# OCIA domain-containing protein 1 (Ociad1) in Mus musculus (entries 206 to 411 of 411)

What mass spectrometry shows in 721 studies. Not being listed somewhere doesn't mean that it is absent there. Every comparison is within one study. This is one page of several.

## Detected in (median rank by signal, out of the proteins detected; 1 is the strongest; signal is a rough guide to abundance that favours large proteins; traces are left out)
- lens | no. 1600 of 3100 (2 studies, 1300 to 1900)
- bone marrow-derived macrophages (Mus musculus with Mycobacterium avium) | no. 1400 of 2100 (1 study)
- marginal zone B cells | no. 2000 of 4900 (1 study)
- splenic marginal zone B cells | no. 2000 of 4900 (1 study)
- lens fiber cells | no. 1400 of 2300 (1 study)
- fetal liver HSPCs | no. 1800 of 3800 (1 study)
- AML cells | no. 2200 of 5600 (1 study)
- peritoneal mast cells | no. 2000 of 4700 (1 study)
- CLU177 cells | no. 1900 of 4100 (1 study)
- pre-B cells | no. 1600 of 3000 (2 studies, 1500 to 1800)
- blood basophils | no. 1800 of 3700 (1 study)
- dorsal root ganglion macrophages | no. 1300 of 1900 (1 study)
- neural retina | no. 2400 of 6200 (2 studies, 2300 to 2400)
- alveolar macrophages | no. 1900 of 4000 (1 study)
- Hoxb8 progenitor cells | no. 2100 of 4800 (1 study)
- calvaria | no. 2000 of 4600 (1 study)
- lung adenocarcinoma cells | no. 2300 of 5500 (1 study)
- femur | no. 2400 of 6200 (1 study)
- olfactory bulb | no. 2200 of 5200 (2 studies, 1600 to 2800)
- visceral adipose tissue | no. 2400 of 6300 (2 studies, 2400 to 2500)
- immortalized macrophages | no. 2200 of 4900 (1 study)
- head | no. 2400 of 5800 (1 study)
- large intestine | no. 2700 of 7300 (1 study)
- CT26 cells | no. 1500 of 2100 (1 study)
- cortical GFP-negative cells | no. 2000 of 3900 (2 studies)
- back skin | no. 1900 of 3600 (1 study)
- pelvis | no. 2500 of 6100 (1 study)
- primary neurons | no. 3100 of 9200 (1 study)
- submandibular gland | no. 2000 of 3900 (1 study)
- γδT17 cells | no. 2600 of 6100 (1 study)
- sublingual gland | no. 2100 of 3900 (1 study)
- lymph node fibroblastic reticular cells | no. 1800 of 2800 (1 study)
- nucleus accumbens | no. 2000 of 3400 (2 studies, 1000 to 2900)
- skin fibroblasts | no. 2500 of 5400 (1 study)
- muscle | no. 2000 of 3500 (2 studies, 1600 to 2400)
- bone marrow pro/pre-B cells | no. 2200 of 4200 (1 study)
- Ba/F3 cells | no. 2400 of 4900 (3 studies, 2000 to 2800)
- embryonic stem cells | no. 2400 of 5000 (23 studies, middle half 2200 to 2600)
- neuroblastoma tumor | no. 3100 of 8200 (2 studies, 1900 to 4300)
- AML12 cells | no. 2200 of 4100 (3 studies, 2200 to 2700)
- activated CD4+ T cells | no. 2300 of 4600 (2 studies, 1400 to 3300)
- astrocytes | no. 2900 of 6800 (2 studies, 1100 to 4700)
- lymph node T cells | no. 2900 of 7000 (1 study)
- hippocampal CA pyramidal cell layer | no. 2200 of 3800 (1 study)
- preosteoclasts | no. 2600 of 5600 (1 study)
- pluripotent stem cells | no. 3000 of 7000 (1 study)
- bone marrow monocytes | no. 2300 of 4100 (1 study)
- Pfa1 embryonic fibroblasts | no. 1900 of 2800 (1 study)
- gastruloids | no. 2600 of 5000 (1 study)
- B16-F10 cells | no. 3100 of 7400 (1 study)
- naive CD4+ T cells | no. 2300 of 3800 (2 studies, 2000 to 2500)
- T-cell blasts | no. 2400 of 4100 (1 study)
- spinal cord macrophages | no. 3400 of 8400 (1 study)
- Hepa 1-6 cells | no. 3000 of 6100 (2 studies, 2200 to 3700)
- liver endothelial cells | no. 2500 of 4100 (1 study)
- Th17 cells | no. 3100 of 6000 (1 study)
- ML-1 cells | no. 3400 of 7000 (1 study)
- activated splenocytes | no. 2900 of 5000 (1 study)
- KP-1 cells | no. 2400 of 3600 (1 study)
- forepaw | no. 2400 of 3500 (1 study)
- Hoxb8-derived neutrophils | no. 2600 of 3900 (1 study)
- CGR8 cells | no. 3300 of 6000 (1 study)
- B16 cells | no. 3300 of 5600 (1 study)
- iKras PDAC cells | no. 3200 of 5100 (1 study)
- MutuDC cells | no. 3600 of 6400 (1 study)
- LLC cells | no. 3500 of 5500 (1 study)
- NSC-34 cells | no. 3900 of 6300 (1 study)
- cortical astrocytes | no. 3900 of 6500 (1 study)
- Th2 cells | no. 4200 of 7200 (2 studies, 3300 to 5000)
- N9 microglia | no. 4300 of 6300 (1 study)
- hippocampal graft (Homo sapiens with Mus musculus) | no. 5000 of 7600 (1 study)
- embryo head | no. 5000 of 7400 (1 study)

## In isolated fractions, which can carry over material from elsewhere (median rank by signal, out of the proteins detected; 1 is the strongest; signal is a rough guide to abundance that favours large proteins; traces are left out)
- brown adipocytes, mitochondria | no. 250 of 3200 (1 study)
- heart, integral membranes | no. 210 of 1100 (1 study)
- heart, mitochondria | no. 260 of 1300 (5 studies, 220 to 400)
- urinary bladder, integral membranes | no. 320 of 1800 (1 study)
- hippocampus, autophagic vesicles | no. 320 of 1800 (1 study)
- small intestinal epithelial cells, membranes | no. 630 of 6400 (1 study)
- liver, mitochondria | no. 340 of 1800 (4 studies, 320 to 400)
- brown adipose tissue, mitochondria | no. 290 of 1200 (5 studies, 240 to 550)
- heart, membranes | no. 530 of 3800 (2 studies, 420 to 640)
- lung, integral membranes | no. 410 of 2200 (1 study)
- primary hepatocytes, culture medium | no. 490 of 2900 (1 study)
- kidney, mitochondria | no. 370 of 1600 (1 study)
- kidney, integral membranes | no. 420 of 1700 (1 study)
- spleen, integral membranes | no. 480 of 2200 (1 study)
- intestine, integral membranes | no. 450 of 1900 (1 study)
- brain, mitochondria | no. 520 of 2500 (2 studies, 510 to 530)
- forebrain, integral membranes | no. 480 of 1900 (1 study)
- GT1-7 cells, mitochondria | no. 670 of 3400 (1 study)
- bone marrow, membranes | no. 1100 of 8500 (1 study)
- C2C12 cells, nucleus | no. 920 of 5800 (1 study)
- prefrontal cortex, synaptic membranes | no. 670 of 3100 (1 study)
- embryonic stem cells, nucleus | no. 1000 of 6700 (1 study)
- brain, pericentric heterochromatin | no. 650 of 2800 (1 study)
- embryonic fibroblasts, membranes | no. 760 of 3700 (1 study)
- intestinal organoids, mitochondria | no. 650 of 2700 (1 study)
- hepatic stellate cells, membranes | no. 790 of 3900 (1 study)
- striatum, synaptic membranes | no. 700 of 3000 (1 study)
- GT1-7 cells, light organelle pellet | no. 770 of 3500 (1 study)
- liver, nuclear extract | no. 1000 of 6500 (1 study)
- brain and spinal cord, myelin | no. 870 of 4400 (1 study)
- hippocampus, synaptosomes | no. 850 of 4000 (4 studies, 220 to 1200)
- primary hepatocytes, insoluble fraction | no. 630 of 2200 (1 study)
- synaptosomes | no. 790 of 3000 (1 study)
- cortical neuron soma, soma | no. 1100 of 5800 (1 study)
- cancer-associated fibroblasts, culture medium | no. 880 of 3400 (1 study)
- cerebral cortex, synaptoneurosomes | no. 1400 of 8600 (1 study)
- hippocampus, synaptic membranes | no. 810 of 2900 (1 study)
- kidney, nuclear extract | no. 1300 of 7200 (1 study)
- hippocampus, P2 membrane fraction | no. 820 of 2900 (1 study)
- skeletal muscle, soluble fraction | no. 890 of 3100 (1 study)
- mesothelial cells, membranes | no. 1300 of 6000 (1 study)
- cerebral cortex, synaptosomes | no. 1500 of 8100 (1 study)
- liver, membranes | no. 1000 of 3400 (1 study)
- striatum, synaptosomes | no. 1600 of 7800 (1 study)
- stem cells, chromatin | no. 1300 of 4300 (1 study)
- lung, nuclear extract | no. 2100 of 7400 (1 study)

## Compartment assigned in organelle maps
- mitochondrion (UniProt gives endosome) | cortical neurons, liver, E14TG2a cells

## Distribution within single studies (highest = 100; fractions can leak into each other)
- brown adipose tissue mitochondria 100, heart mitochondria 96, liver mitochondria 54, kidney mitochondria 38
- podocytes 100, mesangial cells 60, glomerular endothelial cells 43
- lung 100, kidney 75, thymus 50, spleen 41
- heart 100, liver 44, brain 42, gonadal adipose tissue 40, down to spleen 9
- dorsal spinal cord 100, dorsal root ganglion 75, sciatic nerve 39, paw skin 36
- fractions of 4T1 cells: blebbisomes 100, 2800 g pellet 85, motile vesicles 25, large extracellular vesicles 15, down to small extracellular vesicles 2

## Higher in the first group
- Cmtr1 conditional knockout vs control, in naive CD4 T cells from mouse lymph nodes, FACS sorted and activated for 20 h on plate-bound anti-CD3 and anti-CD28: 1.3x (n=4)
- high-fat diet vs normal chow diet, in aorta arch of adult male Ldlr-/- mice: 1.9x (n=5)
- DSS colitis day 10 vs healthy, in decellularized extracellular matrix of colon from mice: 2.6x (n=5)
- CYLD-deficient vs wild-type, day 3 of reprogramming, in mouse embryonic fibroblasts and early iPSC colonies during reprogramming with Yamanaka factors: 1.7x (n=3)
- Lonp1 siRNA knockdown (48 h) vs non-targeting siRNA, in immortalized mouse embryonic fibroblasts: 1.5x (n=3)
- COX10 knockout vs wild type, in gastrocnemius muscle of adult male mice: 1.7x (n=3)
- 48 h vs 0 h, in mouse embryonic stem cell-derived gastruloids: 1.7x (n=3)
- 72 h vs 0 h, in mouse embryonic stem cell-derived gastruloids: 1.6x (n=3)
- 96 h vs 0 h, in mouse embryonic stem cell-derived gastruloids: 1.8x (n=3)
- 120 h vs 0 h, in mouse embryonic stem cell-derived gastruloids: 1.6x (n=3)
- Ssbp1 knockout vs control, in ultrapure mitochondria isolated from hearts of 17-week-old mice: 1.4x (n=5)
- 4 weeks vs 1 week of age, in kidney of C57BL/6J mice: 1.7x (n=10)
- DEN-induced tumor vs saline-treated liver, in mitochondria isolated from liver of adult C3H/HeJ mice: 2.1x (n=8)
- DEN-induced tumor vs nontumor tissue of DEN-treated mice, in mitochondria isolated from liver of adult C3H/HeJ mice: 1.7x (n=9)
- lanifibranor (30 mg/kg, 21 days) vs vehicle, in liver of female Lal-/- (lysosomal acid lipase-deficient) mice: 1.9x (n=4)
- poly(I:C) (10 µg/ml, 24 h) vs untrained, in macrophages differentiated in culture from mouse Hoxb8 progenitors with M-CSF: 1.5x (n=4)
- IgE and IL-33 vs untreated, in cultured primary mouse mast cells: 1.5x (n=4)
- tirapazamine-resistant subline (kept in 5 µM tirapazamine) vs parental line, in mouse MH22a hepatoma cells: 1.4x (n=3)
- E15.5 vs E14, in neocortex lysate of CD-1 mice: quantified only in E15.5 (n=3)
- 24 h 2D culture of primary hepatocytes vs whole liver, in primary hepatocytes isolated from liver of adult male C57BL/6NTac mice and 2D-cultured vs liver of adult male C57BL/6NTac mice: 1.8x (n=8)
- Mfn2 knockout vs control, at 8 weeks, in YFP-high sorted Purkinje neurons of mice: 2x (n=3)
- zygotene vs leptotene spermatocytes, in sorted male germ cells from mouse testis: 1.5x (n=3)
- early pachytene vs zygotene spermatocytes, in sorted male germ cells from mouse testis: 1.5x (n=3)
- cold (5 °C) vs thermoneutral (30 °C), 3 weeks, in subcutaneous white adipose tissue of male C57BL/6J mice: 2.2x (n=5)

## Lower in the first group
- TLR9 ligand added vs none, in wild-type B cells stimulated with anti-IgM and anti-CD40, in splenic CD23+ B cells from mice, purified and stimulated in vitro: 1.4x (n=4)
- mTOR inhibitor (5 days) vs normal E4.5, in single pre-implantation mouse embryos: 1.6x (n=4)
- Usp30 knockout vs wild type, IL-2 maintained, in in vitro activated cytotoxic T lymphocytes from mouse, maintained in IL-2: 2.5x (n=4)
- Usp30 knockout vs wild type, both restimulated with anti-CD3 for 4.5 h, in in vitro activated cytotoxic T lymphocytes from mouse, maintained in IL-2: 2.6x (n=4)
- day 3 vs day 0 of reprogramming, wild-type, in mouse embryonic fibroblasts and early iPSC colonies during reprogramming with Yamanaka factors: 1.8x (n=3)
- day 3 vs day 0 of reprogramming, CYLD-deficient, in mouse embryonic fibroblasts and early iPSC colonies during reprogramming with Yamanaka factors: 1.5x (n=3)
- 2iL to serum/LIF for 3 days vs 2iL, in mouse E14Tg2a embryonic stem cells: 2x (n=3)
- 2iL to serum/LIF for 7 days vs 2iL, in mouse E14Tg2a embryonic stem cells: 1.8x (n=3)
- 8 weeks high-fat diet vs 8 weeks regular chow, in epididymal visceral white adipose tissue of mice: quantified only in chow 8 wk (n=5)
- heterozygous Chchd10 mutant knock-in vs wild type, in heart tissue of mice: 1.6x (n=4)
- day 4 neutrophils vs day 0 progenitors, control cells, in neutrophils differentiated from mouse Hoxb8 cells for 4 days vs mouse Hoxb8 cell-derived progenitors, before differentiation: 1.6x (n=3)
- high-fat diet-induced obesity vs chow-fed control, in inguinal white adipose tissue of adult male C57BL/6J mice: 1.6x (n=5)
- AEP knockout vs wild type, in kidney lysosomal fractions of mice: 2.2x (n=3)
- unilateral ureteral obstruction vs sham operation, in kidney of adult mice: 5.1x (n=5)
- SEKI melanoma xenograft cachexia vs tumour-free controls, females, in liver of BALB/c nude mice: 1.4x (n=2)
- hepatocyte-specific Atg7 knockout vs control, in cytoplasmic fraction of livers from 3-month-old C57BL/6 mice: 1.8x
- lean-mouse adipocyte EVs (SEC) vs vehicle, in SILAC heavy-labelled mouse MIN6 insulinoma cells: 1.8x (n=4)
- obese-mouse adipocyte EVs (ultracentrifugation) vs vehicle, in SILAC heavy-labelled mouse MIN6 insulinoma cells: 1.5x (n=4)
- 4F mini-oocytes (day 21) vs in vivo fully grown oocytes, in oocyte-like cells (mini-oocytes) induced in culture from mouse embryonic stem cells vs fully grown oocytes collected from ovaries of mice: 3.2x (n=3)
- 8F mini-oocytes (day 21) vs in vivo fully grown oocytes, in oocyte-like cells (mini-oocytes) induced in culture from mouse embryonic stem cells vs fully grown oocytes collected from ovaries of mice: 3.2x (n=3)
- day 3 vs day 1 after plating, Erk1 R84S, in NIH3T3 mouse fibroblast stable clones expressing human Erk1: 1.5x (n=3)
- day 3 vs day 1 after plating, Erk1 R84H, in NIH3T3 mouse fibroblast stable clones expressing human Erk1: 1.6x (n=3)
- Pkp2 conditional knockout vs control, in right ventricle of mice: 1.4x (n=5)

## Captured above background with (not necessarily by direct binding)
- Advillin-Cre TurboID vs Cre-negative control, both given biotin water, in streptavidin pull-downs from L3-L5 dorsal root ganglia of adult mice fed biotin water: quantified only in TurboID neurons (n=8)
- photocatalyst CAT-S labeling vs no-catalyst control, in streptavidin pull-downs of mitochondrial proximity-labeled proteins from dissociated kidney cells of healthy C57BL/6 mice: 3.2x (n=3)
- Anxa1-Cre APEX2 pull-down vs Cre-negative control, Lrrk2 G2019S vehicle, in streptavidin pull-downs of APEX2-biotinylated proteins from the substantia nigra pars compacta of adult mice with Anxa1-Cre-targeted dopamine neurons: quantified only in G2019S vehicle (n=3)
- APEX2 labeling vs APEX2-negative control, in streptavidin pull-downs from ventral midbrain of adult mice with APEX2 expressed in dopaminergic neurons: quantified only in VM APEX2 (n=4)

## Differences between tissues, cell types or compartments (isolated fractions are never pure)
- MoVes vs small EVs, in extracellular vesicles from mouse 4T1 breast cancer cells: 16x higher (n=3)
- cerebellum vs hippocampus, males, in Mus musculus synaptic membranes: 1.7x lower (n=4)
- kidney vs liver, ZT10, in Mus musculus nuclear extract: 1.9x lower (n=3)
- left atrium vs left ventricle, in heart tissue of mice: 1.6x lower (n=3)
- liver vs heart, in Mus musculus mitochondria: 1.7x lower (n=5)
- liver vs brain, in Mus musculus: 1.3x higher (n=2)
- lung vs liver, ZT7, in Mus musculus nuclear extract: 1.6x lower (n=3)
- lung vs liver, ZT10, in Mus musculus nuclear extract: 4.2x lower (n=3)
- pDC vs cDC1, in Mus musculus: 1.7x higher (n=4)
- pDC vs cDC2, in Mus musculus: 1.9x higher (n=4)
- podocytes vs endothelial cells, in Mus musculus: 2.1x higher (n=5)
- outer nuclear layer vs photoreceptor segments, in control mice, in Mus musculus: 20x lower (n=6)
- right atrium vs right ventricle, in heart tissue of mice: 1.6x lower (n=3)
- TIS vs parental cell lysate, in Mus musculus T-cell blasts: 5.1x higher (n=3)
- exosomes vs parental cell lysate, in Mus musculus T-cell blasts: 4.3x higher (n=3)
- exosomes vs parental cell lysate, in Mus musculus T-cell blasts: 2.4x higher (n=3)

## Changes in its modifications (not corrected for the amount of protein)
- S108 phosphorylation (Q9CRD0): HBSS starvation (1 h) vs fed DMEM, in ULK1-re-expressing cells, in ULK1/ULK2 double knockout mouse embryonic fibroblasts: 1.8x higher (n=5)
- S108 phosphorylation (Q9CRD0): 48 h after partial hepatectomy vs before (0 h), in liver of mice undergoing partial hepatectomy: 31x higher (n=2)
- S108 phosphorylation (Q9CRD0): day 3 vs day 1 after plating, wild-type Erk1, in mouse NIH3T3 cell clones stably expressing human Erk1: 4x lower (n=3)
- S116 phosphorylation (Q9CRD0): human ULK1 re-expression vs vector control, both starved in HBSS, in ULK1/ULK2 double knockout mouse embryonic fibroblasts: 7.4x higher (n=5)
- S122 phosphorylation (Q9CRD0): long-acting glucagon analogue vs vehicle, chow diet, in liver of mice: 3.4x higher (n=4)
- S123 phosphorylation (Q9CRD0): dexamethasone vs untreated, both unstimulated, in mouse 3T3-L1 adipocytes differentiated in culture: 3.3x higher (n=4)
- S123 phosphorylation (Q9CRD0): TrkC D240A;D242A knock-in vs wild type, in cortex of 4-6 week-old mice: 2x lower (n=4)
- S123 phosphorylation (Q9CRD0): long-acting glucagon analogue vs vehicle, chow diet, in liver of mice: 5.1x higher (n=4)
- S123 phosphorylation (Q9CRD0): long-acting glucagon analogue vs vehicle, wild type on high-fat diet, in liver of mice: 4.3x higher (n=4)
- S143 phosphorylation (Q9CRD0): human ULK1 re-expression vs vector control, both starved in HBSS, in ULK1/ULK2 double knockout mouse embryonic fibroblasts: 4x higher (n=5)
- S193 phosphorylation (Q9CRD0): pilocarpine-induced status epilepticus vs mock treatment, both 4 h after, diazepam given to both, in hippocampus of adult male C57BL/6N mice: 1.3x lower (n=4)
- S193 phosphorylation (Q9CRD0): day 3 vs day 1 after plating, Erk1 R84H, in mouse NIH3T3 cell clones stably expressing human Erk1: 2.3x lower (n=3)
- S211 phosphorylation (Q9CRD0): TNF vs untreated, both insulin-stimulated, in mouse 3T3-L1 adipocytes differentiated in culture: 1.7x higher (n=4)
- S211 phosphorylation (Q9CRD0): antimycin A vs untreated, both insulin-stimulated, in mouse 3T3-L1 adipocytes differentiated in culture: 1.9x lower (n=4)